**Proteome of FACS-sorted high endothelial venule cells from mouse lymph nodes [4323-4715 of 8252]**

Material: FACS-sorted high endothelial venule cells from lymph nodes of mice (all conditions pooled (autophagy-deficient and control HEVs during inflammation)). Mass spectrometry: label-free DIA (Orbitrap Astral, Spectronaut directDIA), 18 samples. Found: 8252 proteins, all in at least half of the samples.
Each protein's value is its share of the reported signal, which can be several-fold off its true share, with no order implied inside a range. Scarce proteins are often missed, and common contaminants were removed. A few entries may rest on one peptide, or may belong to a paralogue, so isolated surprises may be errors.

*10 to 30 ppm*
symbol	protein_name
Aar2	Protein AAR2 homolog
Abraxas1	BRCA1-A complex subunit Abraxas 1
Acss2	Acetyl-coenzyme A synthetase, cytoplasmic
Adgre5	Adhesion G protein-coupled receptor E5
Adi1	Acireductone dioxygenase
Agpat2	1-acyl-sn-glycerol-3-phosphate acyltransferase beta
Ahcyl2	Putative adenosylhomocysteinase 3
Aifm2	Ferroptosis suppressor protein 1
Akr1b8	Aldose reductase-related protein 2
Akr1e2	1,5-anhydro-D-fructose reductase
Aldh3b2	Aldehyde dehydrogenase family 3 member B2
Aldh3b3	Aldehyde dehydrogenase family 3 member B3
Alg11	GDP-Man:Man(3)GlcNAc(2)-PP-Dol alpha-1,2-mannosyltransferase
Alkbh5	RNA demethylase ALKBH5
Angel2	Protein angel homolog 2
Ankrd46	Ankyrin repeat domain-containing protein 46
Ap3m2	AP-3 complex subunit mu-2
Aplnr	Apelin receptor
Apobec3	DNA dC->dU-editing enzyme APOBEC-3
Armc8	Armadillo repeat-containing protein 8
Aspscr1	Tether containing UBX domain for GLUT4
Atf7ip	Activating transcription factor 7-interacting protein 1
Atg12	Ubiquitin-like protein ATG12
Atg4b	Cysteine protease ATG4B
Atp6v1d	V-type proton ATPase subunit D
Atxn3	Ataxin-3
Basp1	Brain acid soluble protein 1
Baz2a	Bromodomain adjacent to zinc finger domain protein 2A
Bcr	Breakpoint cluster region protein
Bcs1l	Mitochondrial chaperone BCS1
Bet1	BET1 homolog
Bicd2	Protein bicaudal D homolog 2
Bid	BH3-interacting domain death agonist
Bloc1s1	Biogenesis of lysosome-related organelles complex 1 subunit 1
Bod1l	Biorientation of chromosomes in cell division protein 1-like 1
Brms1l	Breast cancer metastasis-suppressor 1-like protein
C5	Complement C5
Cblb	E3 ubiquitin-protein ligase CBL-B
Ccdc85a	Coiled-coil domain-containing protein 85A
Cd274	Programmed cell death 1 ligand 1
Cda	Cytidine deaminase
Cdkal1	Threonylcarbamoyladenosine tRNA methylthiotransferase
Cetn3	Centrin-3
Cgnl1	Cingulin-like protein 1
Chd2	Chromodomain-helicase-DNA-binding protein 2
Chkb	Choline/ethanolamine kinase
Clcn4	H(+)/Cl(-) exchange transporter 4
Clcnka	Chloride channel protein ClC-Ka
Clk3	Dual specificity protein kinase CLK3
Coa6	Cytochrome c oxidase assembly factor 6 homolog
Commd1	COMM domain-containing protein 1
Commd8	COMM domain-containing protein 8
Coq8a	Atypical kinase COQ8A, mitochondrial
Cpa4	Carboxypeptidase A4
Crlf3	Cytokine receptor-like factor 3
Csnk1g3	Casein kinase I isoform gamma-3
Ctc1	CST complex subunit CTC1
Ctif	CBP80/20-dependent translation initiation factor
Cxxc1	CXXC-type zinc finger protein 1
Cyria	CYFIP-related Rac1 interactor A
Dach1	Dachshund homolog 1
Daxx	Death domain-associated protein 6
Dbr1	Lariat debranching enzyme
Dcun1d1	DCN1-like protein 1
Dera	Deoxyribose-phosphate aldolase
Dgkh	Diacylglycerol kinase eta
Dis3	Exosome complex exonuclease RRP44
Dll4	Delta-like protein 4
Dnaja4	DnaJ homolog subfamily A member 4
Dnajb4	DnaJ homolog subfamily B member 4
Dnajc17	DnaJ homolog subfamily C member 17
Dnajc2	DnaJ homolog subfamily C member 2
Dnajc25	DnaJ homolog subfamily C member 25
Ear2	Eosinophil cationic protein 2
Eed	Polycomb protein EED
Eefsec	Selenocysteine-specific elongation factor
Efl1	Elongation factor-like GTPase 1
Eif2b4	Translation initiation factor eIF2B subunit delta
Elmod2	ELMO domain-containing protein 2
Engase	Cytosolic endo-beta-N-acetylglucosaminidase
Enpp5	Ectonucleotide pyrophosphatase/phosphodiesterase family member 5
Ensa	Alpha-endosulfine
Epdr1	Mammalian ependymin-related protein 1
Erlin1	Erlin-1
Fam110d	Protein FAM110D
Fam98c	Family with sequence similarity 98, member C
Fbxo4	F-box only protein 4
Fdps	Farnesyl pyrophosphate synthase
Fnbp1	Formin-binding protein 1
Fnbp4	Formin-binding protein 4
Foxo1	Forkhead box protein O1
Fto	Alpha-ketoglutarate-dependent dioxygenase FTO
Fuom	Fucose mutarotase
Fyco1	FYVE and coiled-coil domain-containing protein 1
Gab1	GRB2-associated-binding protein 1
Galnt12	Polypeptide N-acetylgalactosaminyltransferase 12
Galnt4	Polypeptide N-acetylgalactosaminyltransferase 4
Gba2	Non-lysosomal glucosylceramidase
Gdpd1	Lysophospholipase D GDPD1
Gfod1	Glucose-fructose oxidoreductase domain-containing protein 1
Gigyf2	GRB10-interacting GYF protein 2
Gimap6	GTPase IMAP family member 6
Gipc1	PDZ domain-containing protein GIPC1
Gja1	Gap junction alpha-1 protein
Gm4131	Predicted gene 4131
Gmpr	GMP reductase 1
Gpatch11	G patch domain-containing protein 11
Gpr182	G-protein coupled receptor 182
Grsf1	G-rich sequence factor 1
Grwd1	Glutamate-rich WD repeat-containing protein 1
Gsk3a	Glycogen synthase kinase-3 alpha
Gtf3c2	General transcription factor 3C polypeptide 2
Gtf3c4	General transcription factor 3C polypeptide 4
H2-DMb2	H2-M beta 2
Hdac5	Histone deacetylase 5
Heatr5b	HEAT repeat-containing protein 5B
Herc4	Probable E3 ubiquitin-protein ligase HERC4
Ifnar2	Interferon alpha/beta receptor 2
Igfbp3	Insulin-like growth factor-binding protein 3
Igsf8	Immunoglobulin superfamily member 8
Ikbkb	Inhibitor of nuclear factor kappa-B kinase subunit beta
Inmt	Indolethylamine N-methyltransferase
Ints14	Integrator complex subunit 14
Ints6	Integrator complex subunit 6
Irak2	Interleukin-1 receptor-associated kinase-like 2
Itsn1	Intersectin-1
Ivns1abp	Influenza virus NS1A-binding protein homolog
Kalrn	Kalirin
Kat6a	Histone acetyltransferase KAT6A
Kat7	Histone acetyltransferase KAT7
Kctd10	BTB/POZ domain-containing adapter for CUL3-mediated RhoA degradation protein 3
Kiaa0319l	Dyslexia-associated protein KIAA0319-like protein
Kif1c	Kinesin-like protein KIF1C
Klhl36	Kelch-like protein 36
Lancl1	Glutathione S-transferase LANCL1
Larp4	La-related protein 4
Lbh	Protein LBH
Lcmt1	Leucine carboxyl methyltransferase 1
Leg1	Protein LEG1 homolog
Llph	Protein LLP homolog
Lrp5	Low-density lipoprotein receptor-related protein 5
Ly6i	Lymphocyte antigen 6I
Manba	Beta-mannosidase
Map2	Microtubule-associated protein 2
Map4k5	Mitogen-activated protein kinase kinase kinase kinase 5
Mapk9	Mitogen-activated protein kinase 9
Mdc1	Mediator of DNA damage checkpoint protein 1
Med10	Mediator of RNA polymerase II transcription subunit 10
Med23	Mediator of RNA polymerase II transcription subunit 23
Med9	Mediator of RNA polymerase II transcription subunit 9
Men1	Menin
Mepce	7SK snRNA methylphosphate capping enzyme
Mettl16	RNA N(6)-adenosine-methyltransferase METTL16
Mettl26	Methyltransferase-like 26
Mfap2	Microfibrillar-associated protein 2
Mfsd5	Molybdate-anion transporter
Mideas	Mitotic deacetylase associated SANT domain protein
Mier1	Mesoderm induction early response protein 1
Minpp1	Multiple inositol polyphosphate phosphatase 1
Mkln1	Muskelin
Mlst8	Target of rapamycin complex subunit LST8
Mlycd	Malonyl-CoA decarboxylase, mitochondrial
Mms19	MMS19 nucleotide excision repair protein homolog
Mospd1	Motile sperm domain-containing protein 1
Mphosph6	M-phase phosphoprotein 6
Mrpl27	Large ribosomal subunit protein bL27m
Mrpl28	Large ribosomal subunit protein bL28m
Mrpl37	Large ribosomal subunit protein mL37
Mrpl39	Large ribosomal subunit protein mL39
Mrpl40	Large ribosomal subunit protein mL40
Mrpl41	Large ribosomal subunit protein mL41
Mrpl47	Large ribosomal subunit protein uL29m
Mrpl53	Large ribosomal subunit protein mL53
Mrpl55	Large ribosomal subunit protein mL55
Mrpl9	Large ribosomal subunit protein bL9m
Mrps12	Small ribosomal subunit protein uS12m
Msrb2	Methionine-R-sulfoxide reductase B2, mitochondrial
Mtco1	Cytochrome c oxidase subunit 1
Mthfsl	5-formyltetrahydrofolate cyclo-ligase
Mtnd1	NADH-ubiquinone oxidoreductase chain 1
Naa25	N-alpha-acetyltransferase 25, NatB auxiliary subunit
Nek9	Serine/threonine-protein kinase Nek9
Nhlrc2	NHL repeat-containing protein 2
Nhlrc3	NHL repeat-containing protein 3
Nln	Neurolysin, mitochondrial
Nmes1	Normal mucosa of esophagus-specific gene 1 protein
Nop9	Nucleolar protein 9
Npc1	NPC intracellular cholesterol transporter 1
Npl	N-acetylneuraminate lyase
Nt5c2	Cytosolic purine 5'-nucleotidase
Nudcd3	NudC domain-containing protein 3
Nudt2	Bis(5'-nucleosyl)-tetraphosphatase [asymmetrical]
Nudt7	Peroxisomal coenzyme A diphosphatase NUDT7
Odr4	Protein odr-4 homolog
Ogn	Mimecan
Oma1	Metalloendopeptidase OMA1, mitochondrial
Orai1	Calcium release-activated calcium channel protein 1
Orm2	Alpha-1-acid glycoprotein 2
Ormdl3	ORM1-like protein 3
Otud6b	Deubiquitinase OTUD6B
Oxr1	Oxidation resistance protein 1
P10404	MLV-related proviral Env polyprotein
P20040	H-2 class II histocompatibility antigen, E-Q beta chain
Pan3	PAN2-PAN3 deadenylation complex subunit Pan3
Papola	Poly(A) polymerase alpha
Pawr	PRKC apoptosis WT1 regulator protein
Pctp	Phosphatidylcholine transfer protein
Pdcl	Phosducin-like protein
Pex16	Peroxisomal membrane protein PEX16
Pglyrp2	N-acetylmuramoyl-L-alanine amidase
Pgm3	Phosphoacetylglucosamine mutase
Phyhd1	Phytanoyl-CoA dioxygenase domain-containing protein 1
Pi4k2a	Phosphatidylinositol 4-kinase type 2-alpha
Pip5k1c	Phosphatidylinositol 4-phosphate 5-kinase type-1 gamma
Pisd	Phosphatidylserine decarboxylase proenzyme, mitochondrial
Pld1	Phospholipase D1
Plek	Pleckstrin
Plin4	Perilipin-4
Plpp6	Polyisoprenoid diphosphate/phosphate phosphohydrolase PLPP6
Pnpo	Pyridoxine-5'-phosphate oxidase
Polr2j	DNA-directed RNA polymerase II subunit RPB11
Ppfia1	Ppfia1 protein
Ppp1r21	Protein phosphatase 1 regulatory subunit 21
Ppp2r2d	Serine/threonine-protein phosphatase 2A 55 kDa regulatory subunit B delta isoform
Prag1	Inactive tyrosine-protein kinase PRAG1
Prpf39	Pre-mRNA-processing factor 39
Prpsap2	Phosphoribosyl pyrophosphate synthase-associated protein 2
Psme3ip1	PSME3-interacting protein
Psmg1	Proteasome assembly chaperone 1
Pten	Phosphatidylinositol 3,4,5-trisphosphate 3-phosphatase and dual-specificity protein phosphatase PTEN
Ptp4a2	Protein tyrosine phosphatase type IVA 2
Ptrhd1	Putative peptidyl-tRNA hydrolase PTRHD1
Pyurf	Protein preY, mitochondrial
Q80WR5	UPF0688 protein C1orf174 homolog
R3hdm1	R3H domain containing 1
Rab29	Ras-related protein Rab-7L1
Ramp3	Receptor activity-modifying protein 3
Ranbp10	Ran-binding protein 10
Rapgef2	Rap guanine nucleotide exchange factor 2
Rasa3	Ras GTPase-activating protein 3
Rbm19	Probable RNA-binding protein 19
Relch	RAB11-binding protein RELCH
Retreg3	Reticulophagy regulator 3
Rfc1	Replication factor C subunit 1
Rfc4	Replication factor C subunit 4
Rfc5	Replication factor C subunit 5
Ric8a	Chaperone Ric-8A
Ric8b	Chaperone Ric-8B
Riox2	Ribosomal oxygenase 2
Rit1	GTP-binding protein Rit1
Rps6ka1	Ribosomal protein S6 kinase alpha-1
Rrp1b	Ribosomal RNA processing protein 1 homolog B
Rsrc1	Serine/Arginine-related protein 53
Rxra	Retinoic acid receptor RXR-alpha
Sap30l	Histone deacetylase complex subunit SAP30L
Scyl3	Protein-associating with the carboxyl-terminal domain of ezrin
Sdhaf1	Succinate dehydrogenase assembly factor 1, mitochondrial
Selenok	Selenoprotein K
Selenon	Selenoprotein N
Setd7	Histone-lysine N-methyltransferase SETD7
Sgcd	Delta-sarcoglycan
Sgf29	SAGA-associated factor 29
Sh2b2	SH2B adapter protein 2
Sh3d21	SH3 domain-containing protein 21
Slc15a4	Solute carrier family 15 member 4
Slc27a1	Long-chain fatty acid transport protein 1
Slc4a1ap	Solute carrier family 4 (anion exchanger), member 1, adaptor protein
Smdt1	Essential MCU regulator, mitochondrial
Snapin	SNARE-associated protein Snapin
Snx18	Sorting nexin-18
Snx4	Sorting nexin-4
Spp2	Secreted phosphoprotein 24
Ss18	Protein SSXT
Stambp	STAM-binding protein
Stat5b	Signal transducer and activator of transcription 5B
Syvn1	E3 ubiquitin-protein ligase synoviolin
Taf10	Transcription initiation factor TFIID subunit 10
Taf5	Transcription initiation factor TFIID subunit 5
Taf7	Transcription initiation factor TFIID subunit 7
Taok3	Serine/threonine-protein kinase TAO3
Tbl3	Transducin beta-like protein 3
Tbp	TATA-box-binding protein
Tbxa2r	Thromboxane A2 receptor
Tcf15	Transcription factor 15
Thnsl1	Threonine synthase-like 1
Thsd1	Thrombospondin type-1 domain-containing protein 1
Timm23	Mitochondrial import inner membrane translocase subunit Tim23
Tle1	Transducin-like enhancer protein 1
Tmbim6	Bax inhibitor 1
Tmem222	Transmembrane protein 222
Tmem260	Protein O-mannosyl-transferase TMEM260
Tmem41b	Transmembrane protein 41B
Tmf1	TATA element modulatory factor
Tnfaip8	Tumor necrosis factor alpha-induced protein 8
Tnpo3	Transportin-3
Toe1	Target of EGR1 protein 1
Tor1a	Torsin-1A
Trappc2	Trafficking protein particle complex subunit 2
Trmt10c	tRNA methyltransferase 10 homolog C
Trmt2b	tRNA (uracil-5-)-methyltransferase homolog B
Tsc1	Hamartin
Tst	Thiosulfate sulfurtransferase
Tubgcp3	Gamma-tubulin complex component 3
Tut1	Speckle targeted PIP5K1A-regulated poly(A) polymerase
Ube2b	Ubiquitin-conjugating enzyme E2 B
Ube2l6	Ubiquitin/ISG15-conjugating enzyme E2 L6
Ubqln4	Ubiquilin-4
Ubr2	E3 ubiquitin-protein ligase UBR2
Ubr5	E3 ubiquitin-protein ligase UBR5
Uck1	Uridine-cytidine kinase 1
Uckl1	Uridine-cytidine kinase-like 1
Ucp1	Mitochondrial brown fat uncoupling protein 1
Unc45a	Protein unc-45 homolog A
Unc50	Protein unc-50 homolog
Upf2	Regulator of nonsense transcripts 2
Uprt	Uracil phosphoribosyltransferase homolog
Utp14a	U3 small nucleolar RNA-associated protein 14 homolog A
Utp4	U3 small nucleolar RNA-associated protein 4 homolog
Vps52	Vacuolar protein sorting-associated protein 52 homolog
Wdfy1	WD repeat and FYVE domain-containing protein 1
Wdr12	Ribosome biogenesis protein WDR12
Wdr36	WD repeat domain 36
Wipi2	WD repeat domain phosphoinositide-interacting protein 2
Wiz	Protein Wiz
Wwc2	Protein WWC2
Xpnpep3	Xaa-Pro aminopeptidase 3
Xrcc6	X-ray repair cross-complementing protein 6
Xxylt1	Xyloside xylosyltransferase 1
Yars2	Tyrosine--tRNA ligase, mitochondrial
Zfx	Zinc finger X-chromosomal protein
Zmynd8	Zinc finger, MYND-type containing 8
Znf592	Zinc finger protein 592
Znf740	Zinc finger protein 740
Znf830	Zinc finger protein 830

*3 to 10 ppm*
symbol	protein_name
Afg2b	ATPase family gene 2 protein homolog B
Ahr	Aryl hydrocarbon receptor
Amacr	Alpha-methylacyl-CoA racemase
Amfr	E3 ubiquitin-protein ligase AMFR
Arxes1/Arxes2	Adipocyte-related X-chromosome expressed sequence 1
Carmil1	F-actin-uncapping protein LRRC16A
Ccdc134	Coiled-coil domain-containing protein 134
Clp1	Polyribonucleotide 5'-hydroxyl-kinase Clp1
Cryzl2	Quinone oxidoreductase-like protein 2
Ctsf	Cathepsin F
Ctso	Cathepsin O
Dnajc24	DnaJ homolog subfamily C member 24
Dpp8	Dipeptidyl peptidase 8
Ehbp1l1	EH domain-binding protein 1-like protein 1
Entpd5	Ectonucleoside triphosphate diphosphohydrolase 5
Etfrf1	Electron transfer flavoprotein regulatory factor 1
Exoc3l4	Exocyst complex component 3-like protein 4
Ext2	Exostosin-2
Fes	Tyrosine-protein kinase Fes/Fps
Gtf2e2	General transcription factor IIE subunit 2
Igfbp2	Insulin-like growth factor-binding protein 2
Igkv6-15	Immunoglobulin kappa variable 6-15
Ly6g6c	Lymphocyte antigen 6 complex locus protein G6c
Mien1	Migration and invasion enhancer 1
Mnat1	CDK-activating kinase assembly factor MAT1
Mst1r	Macrophage-stimulating protein receptor
Nab1	NGFI-A-binding protein 1
Ndel1	Nuclear distribution protein nudE-like 1
Nob1	RNA-binding protein NOB1
Noc2l	Nucleolar complex protein 2 homolog
Nop14	Nucleolar protein 14
Pcdh12	Protocadherin-12
Pcm1	Pericentriolar material 1 protein
Phf14	PHD finger protein 14
Pithd1	PITH domain-containing protein 1
Pold3	DNA polymerase delta subunit 3
Pptc7	Protein phosphatase PTC7 homolog
Prcc	Papillary Renal Cell carcinoma (Translocation-associated)
Rabgef1	Rab5 GDP/GTP exchange factor
Rasgrf2	Ras-specific guanine nucleotide-releasing factor 2
Scd2	Stearoyl-CoA desaturase 2
Senp7	Sentrin-specific protease 7
Setd3	Actin-histidine N-methyltransferase
Spen	Msx2-interacting protein
Ssbp4	Single stranded DNA binding protein 4
Stx18	Syntaxin-18
Szrd1	SUZ RNA-binding domain-containing
Tbc1d10a	TBC1 domain family member 10A
Terf2	Telomeric repeat-binding factor 2
Tg	Thyroglobulin
Tgfb1	Transforming growth factor beta-1 proprotein
Tmlhe	Trimethyllysine dioxygenase, mitochondrial
Tpmt	Thiopurine S-methyltransferase
Tstd3	Thiosulfate sulfurtransferase/rhodanese-like domain-containing protein 3
Uhrf2	E3 ubiquitin-protein ligase UHRF2
Uqcc2	Ubiquinol-cytochrome c reductase complex assembly factor 2
Usp47	Ubiquitin carboxyl-terminal hydrolase 47
Zbtb8os	Protein archease
Zfp36l2	mRNA decay activator protein ZFP36L2